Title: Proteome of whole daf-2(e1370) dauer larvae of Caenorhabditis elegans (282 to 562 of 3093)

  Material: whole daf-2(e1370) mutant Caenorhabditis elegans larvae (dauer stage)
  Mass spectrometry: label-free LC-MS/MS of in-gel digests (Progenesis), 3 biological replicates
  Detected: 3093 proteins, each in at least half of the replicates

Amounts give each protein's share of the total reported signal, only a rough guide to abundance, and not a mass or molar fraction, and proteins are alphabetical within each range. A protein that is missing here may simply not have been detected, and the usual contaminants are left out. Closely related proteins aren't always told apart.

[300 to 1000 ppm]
symbol	name
aagr-3	Acid Alpha Glucosidase Relate
aagr-4	Acid Alpha Glucosidase Relate
acbp-1	Acyl-CoA-binding protein homolog 1
acp-6	ACid Phosphatase family
adh-5	Alcohol dehydrogenase class-3
adss-1	Adenylosuccinate synthetase
alh-6	ALdehyde deHydrogenase
alx-1	Apoptosis-linked gene 2-interacting protein X 1
apb-1	AP complex subunit beta
B0334.3	2-hydroxyacyl-CoA lyase
B0395.3	Choline/carnitine acyltransferase domain-containing protein
C02D5.4	Glutathione S-transferase omega
C07A12.7	TOM1-like protein 2
C32D5.8	protein-disulfide reductase
C41G7.9	TspO/MBR family protein
C44E4.4	Lupus La protein
cas-1	Adenylyl cyclase-associated protein
cbs-1	Cystathionine beta-synthase cbs-1
cct-1	T-complex protein 1 subunit alpha
cct-3	T-complex protein 1 subunit gamma
cct-4	T-complex protein 1 subunit delta
cct-6	T-complex protein 1 subunit zeta
CELE_D2030.2	ATP-dependent Clp protease ATP-binding subunit clpX-like, mitochondrial
CELE_F20D6.11	Rieske domain-containing protein
CELE_F38B6.4	Trifunctional purine biosynthetic protein adenosine-3
CELE_F44E5.1	ATP synthase subunit e, mitochondrial
CELE_F44E7.4	Insulin-degrading enzyme
CELE_K07E3.4	formate--tetrahydrofolate ligase
CELE_K08E3.5	UTP--glucose-1-phosphate uridylyltransferase
CELE_R02D3.1	Saccharopine dehydrogenase
CELE_R04F11.2	ATP synthase F(0) complex subunit e, mitochondrial
CELE_R12C12.1	Glycine cleavage system P protein
CELE_R53.5	Peroxiredoxin-like 2A
CELE_T02H6.11	Cytochrome b-c1 complex subunit 7
CELE_T14G10.5	Coatomer subunit gamma
CELE_T19B10.2	DUF19 domain-containing protein
CELE_Y22D7AL.10	10 kDa heat shock protein, mitochondrial
CELE_Y37E3.8	Large ribosomal subunit protein uL15
CELE_Y39G8B.1	NADP-dependent oxidoreductase domain-containing protein
CELE_Y43F8B.1	Prion-like-(Q/N-rich)-domain-bearing protein
CELE_Y71H2AM.11	Peptidase M20 dimerisation domain-containing protein
CELE_ZK829.7	Enoyl reductase (ER) domain-containing protein
cey-4	C. Elegans Y-box
copa-1	Coatomer subunit alpha
copb-1	Coatomer subunit beta
copb-2	Probable coatomer subunit beta'
cpz-1	Cathepsin Z-1
csq-1	Calsequestrin
cyc-1	CYtochrome C
daf-22	Non-specific lipid-transfer protein-like 2
dct-16	DAF-16/FOXO Controlled, germline Tumor affecting
deb-1	Vinculin
dhc-1	Dynein heavy chain, cytoplasmic
dhs-12	DeHydrogenases, Short chain
dhs-9	DeHydrogenases, Short chain
dig-1	Mesocentin
dnpp-1	Aspartyl aminopeptidase
dpt-1	Dipeptidyl Peptidase Three
dpy-11	DumPY: shorter than wild-type
dyn-1	Dynamin
ears-1	Glutamyl(E) Amino-acyl tRNA Synthetase
ech-4	Enoyl-CoA Hydratase
eef-1B.2	Probable elongation factor 1-beta/1-delta 2
eif-3.C	Eukaryotic translation initiation factor 3 subunit C
F09E5.3	Putative deoxyribose-phosphate aldolase
F37H8.5	GILT-like protein F37H8.5
F40A3.3	Phosphatidylethanolamine-binding protein homolog F40A3.3
F53E2.2	Actin-depolymerizing factor 1, isoforms a/b
fib-1	rRNA 2'-O-methyltransferase fibrillarin
fkb-6	FK506-Binding protein family
ftn-2	Ferritin
gars-1	Glycine--tRNA ligase
gcn-1	GCN (Yeast General Control Nondrepressible) homolog
gei-8	Nuclear receptor corepressor 1
glp-4	Valine--tRNA ligase
gpdh-3	Probable glycerol-3-phosphate dehydrogenase, mitochondrial
grl-23	GRound-Like (Grd related)
gsnl-1	Gelsolin-like protein 1
gspd-1	Glucose-6-phosphate 1-dehydrogenase
gsr-1	Glutathione reductase, mitochondrial
gst-1	Glutathione S-transferase P
gst-20	Glutathione S-Transferase
gst-36	Probable glutathione S-transferase gst-36
gst-4	Glutathione S-transferase 4
gst-42	Probable maleylacetoacetate isomerase
gst-5	Probable glutathione S-transferase 5
gsy-1	Glycogen [starch] synthase
gtbp-1	Ras GTPase-activating protein-binding protein gtbp-1
hadb-1	Probable 3-ketoacyl-CoA thiolase
hars-1	Histidine--tRNA ligase
hel-1	Spliceosome RNA helicase DDX39B homolog
hip-1	Hsp-70 Interacting Protein homolog
his-1	Histone H4
hpd-1	4-hydroxyphenylpyruvate dioxygenase
hprt-1	Hypoxanthine PhosphoRibosylTransferase homolog
hrp-2	HnRNP A1 homolog
hsp-4	Endoplasmic reticulum chaperone BiP homolog
iars-1	Isoleucine--tRNA ligase, cytoplasmic
icd-1	Transcription factor BTF3 homolog
ifg-1	Initiation Factor 4G (EIF4G) family
isp-1	Cytochrome b-c1 complex subunit Rieske, mitochondrial
kat-1	Acetyl-CoA acetyltransferase homolog, mitochondrial
ketn-1	Kettin homolog
kin-2	cAMP-dependent protein kinase regulatory subunit
lec-9	Galectin
let-721	Electron transfer flavoprotein-ubiquinone oxidoreductase, mitochondrial
let-767	Very-long-chain 3-oxooacyl-coA reductase let-767
ltah-1.1	Aminopeptidase ltah-1.1
mce-1	Methylmalonyl-CoA Epimerase
mec-7	Tubulin beta-1 chain
men-1	Malic enzyme
mmcm-1	Probable methylmalonyl-CoA mutase, mitochondrial
msa-1	Microfilaria Surface-Associated protein
mtch-1	MiTochondrial Carrier Homolog
myo-2	Myosin-2
nol-5	NucleOLar protein
nuo-2	NADH Ubiquinone Oxidoreductase
nuo-4	NADH Ubiquinone Oxidoreductase
paic-1	Probable multifunctional protein ADE2
pars-1	Prolyl Amino-acyl tRNA Synthetase
pas-1	Proteasome subunit alpha type-6
pas-3	Proteasome subunit alpha type-4
pas-4	Proteasome subunit alpha type-7
pas-7	Proteasome subunit alpha type-3
pat-10	Paralysed Arrest at Two-fold
pbs-1	Proteasome subunit beta type
pbs-3	Proteasome subunit beta type-3
pbs-5	Proteasome subunit pbs-5
pbs-7	Proteasome Beta Subunit
pdhk-2	Probable [pyruvate dehydrogenase (acetyl-transferring)] kinase, mitochondrial
pdi-6	Protein disulfide-isomerase A6 homolog
pfn-1	Profilin-1
pfn-3	Profilin-3
phb-1	Mitochondrial prohibitin complex protein 1
pmt-2	Phosphoethanolamine N-methyltransferase 2
R53.4	Putative ATP synthase subunit f, mitochondrial
rab-11.1	Ras-related protein rab-11.1
ril-1	RNAi-Induced Longevity
rpl-10L	Large ribosomal subunit protein uL16
rpl-11.2	Large ribosomal subunit protein uL5B
rpl-13	Large ribosomal subunit protein eL13
rpl-13A	Large ribosomal subunit protein uL13
rpl-14	Ribosomal Protein, Large subunit
rpl-17	Large ribosomal subunit protein uL22
rpl-19	Large ribosomal subunit protein eL19
rpl-22	Large ribosomal subunit protein eL22
rpl-23	Large ribosomal subunit protein uL14
rpl-26	Large ribosomal subunit protein uL24
rpl-27	Large ribosomal subunit protein eL27
rpl-32	Ribosomal Protein, Large subunit
rpl-34	Ribosomal Protein, Large subunit
rpl-35	Large ribosomal subunit protein uL29
rpl-36	Large ribosomal subunit protein eL36
rpl-8	Large ribosomal subunit protein uL2
rplp-2.1	Large ribosomal subunit protein P2
rpn-12	26S proteasome non-ATPase regulatory subunit 8
rpn-3	26S proteasome non-ATPase regulatory subunit 3
rpn-9	Proteasome Regulatory Particle, Non-ATPase-like
rps-11	Ribosomal Protein, Small subunit
rps-13	Small ribosomal subunit protein uS15
rps-14	Small ribosomal subunit protein uS11
rps-25	Small ribosomal subunit protein eS25
rps-26	Small ribosomal subunit protein eS26
rps-28	Small ribosomal subunit protein eS28
rps-6	Small ribosomal subunit protein eS6
sars-1	Probable serine--tRNA ligase, cytoplasmic
sca-1	Calcium-transporting ATPase
sgt-1	Small Glutamine-rich Tetratrico repeat protein
spc-1	SPeCtrin
sqd-1	Homologous to Drosophila SQD (Squid) protein
tag-273	LIM zinc-binding domain-containing protein
tba-1	TuBulin, Alpha
tbb-1	TuBulin, Beta
tbb-2	Tubulin beta-2 chain
trap-4	TRanslocon-Associated Protein
ttr-15	Transthyretin-like protein 15
ttr-18	TransThyretin-Related family domain
ttx-7	Inositol monophosphatase ttx-7
ucr-2.1	Ubiquinol-Cytochrome c oxidoReductase complex
ucr-2.2	Ubiquinol-Cytochrome c oxidoReductase complex
unc-116	Kinesin heavy chain
unc-60	Actin-depolymerizing factor 2, isoform c
vha-10	Probable V-type proton ATPase subunit G
vha-14	V-type proton ATPase subunit D
vig-1	VIG (Drosophila Vasa Intronic Gene) ortholog
ZC412.3	Uncharacterized protein ZC412.3
ZC434.8	Probable arginine kinase ZC434.8

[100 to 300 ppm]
gene name	protein name
acdh-11	Acyl-CoA dehydrogenase family member 11
acs-17	Fatty Acid CoA Synthetase family
adsl-1	Adenylosuccinate lyase
alh-7	ALdehyde deHydrogenase
ampd-1	Adenosine MonoPhosphate Deaminase homolog
app-1	Xaa-Pro aminopeptidase app-1
atn-1	Alpha-actinin, sarcomeric
C05D11.1	Uncharacterized protein C05D11.1
C23G10.2	RutC family protein C23G10.2
CELE_F36A2.7	Cytochrome c oxidase subunit 4
CELE_F55H12.4	DB domain-containing protein
CELE_T04A8.7	1,4-alpha-glucan branching enzyme
CELE_W05H9.1	Lysosome-Related Organelle protein
CELE_Y47G6A.22	DeHydrogenases, Short chain
CELE_Y53G8AL.2	NADH dehydrogenase [ubiquinone] 1 alpha subcomplex subunit 9, mitochondrial
CELE_Y69E1A.5	Phosphatidylethanolamine-binding protein
CELE_Y71F9AL.9	CUE domain-containing protein
clu-1	Clustered mitochondria protein homolog
cmd-1	Calmodulin
cox-6A	Cytochrome c oxidase subunit 6A, mitochondrial
cpr-6	Cysteine PRotease related
cpt-2	Carnitine Palmitoyl Transferase
cri-3	Conserved regulator of innate immunity protein 3
cysl-1	Cysteine synthase 1
cysl-2	Bifunctional L-3-cyanoalanine synthase/cysteine synthase
dao-3	Dauer or Aging adult Overexpression
dhs-6	DeHydrogenases, Short chain
dsc-4	Microsomal triglyceride transfer protein homolog
ech-7	Enoyl-CoA Hydratase
eif-3.B	Eukaryotic translation initiation factor 3 subunit B
eif-3.D	Eukaryotic translation initiation factor 3 subunit D
F26H9.5	Probable phosphoserine aminotransferase
F58F12.1	ATP synthase subunit delta, mitochondrial
far-7	Fatty Acid/Retinol binding protein
fars-3	Phenylalanine--tRNA ligase beta subunit
gcst-1	Aminomethyltransferase
gly-8	Probable N-acetylgalactosaminyltransferase 8
gpb-1	Guanine nucleotide-binding protein subunit beta-1
grd-3	GRounDhog (Hedgehog-like family)
his-11	Histone H2B 1
hrpa-1	Heterogeneous nuclear ribonucleoprotein A1
iffb-1	Eukaryotic translation initiation factor eIF5B
immt-1	MICOS complex subunit MIC60-1
K02D10.1	Putative NipSnap protein K02D10.1
lbp-2	Fatty acid-binding protein homolog 2
mai-2	ATPase inhibitor mai-2, mitochondrial
maoc-1	MAO-C-like dehydratase domain
maph-1.1	Microtubule-associated protein homolog maph-1.1
marb-1	Mitochondrial Associated RiBonuclease homolog
mars-1	Methionine--tRNA ligase, cytoplasmic
mup-2	Troponin T
myo-1	Myosin-1
nars-1	Asparagine--tRNA ligase, cytoplasmic
nkb-1	Sodium/potassium-transporting ATPase subunit beta-1
nra-4	Nicotinic receptor-associated protein 4
pas-2	Proteasome subunit alpha type-2
pbs-4	Proteasome subunit beta type-2
pbs-6	Proteasome subunit beta type-1
pfas-1	Probable phosphoribosylformylglycinamidine synthase
pud-4	Protein Up-regulated in Daf-2(Gf)
rab-1	RAB family
ret-1	Reticulon-like protein
rho-1	Ras-like GTP-binding protein rhoA
rla-2	Ribosomal protein, Large subunit, Acidic (P1)
rme-1	Receptor Mediated Endocytosis
rpl-23A.1	Large ribosomal subunit protein uL23A
rpn-6.1	Probable 26S proteasome regulatory subunit rpn-6.1
rpn-8	Proteasome Regulatory Particle, Non-ATPase-like
rps-21	Small ribosomal subunit protein eS21
rps-24	Ribosomal Protein, Small subunit
rpt-1	26S proteasome regulatory subunit 7
rpt-2	Probable 26S proteasome regulatory subunit 4
rpt-3	Probable 26S proteasome regulatory subunit 6B
rpt-4	Probable 26S proteasome regulatory subunit 10B
rpt-5	26S protease regulatory subunit 6A
sec-23	Yeast SEC homolog
snu-13	Small nuclear ribonucleoprotein associated homolog 13
sod-2	Superoxide dismutase [Mn] 1, mitochondrial
sod-3	Superoxide dismutase [Mn] 2, mitochondrial
sti-1	Stress-induced-phosphoprotein 1
T22D1.3	Inosine-5'-monophosphate dehydrogenase
tars-1	Threonyl Amino-acyl tRNA Synthetase
tat-4	Phospholipid-transporting ATPase
tppp-1	Tubulin polymerization-promoting protein homolog
tps-1	Alpha,alpha-trehalose-phosphate synthase [UDP-forming] 1
ttr-2	Transthyretin-like protein 2
ttr-41	TransThyretin-Related family domain
ttr-5	Transthyretin-like protein 5
unc-78	Actin-interacting protein 1
upb-1	UreidoPropionase Beta
usp-5	Ubiquitin carboxyl-terminal hydrolase
vha-2	V-type proton ATPase 16 kDa proteolipid subunit 2/3
Y54F10AM.8	Putative phospholipase B-like 3
ZK1307.1	Uncharacterized protein ZK1307.1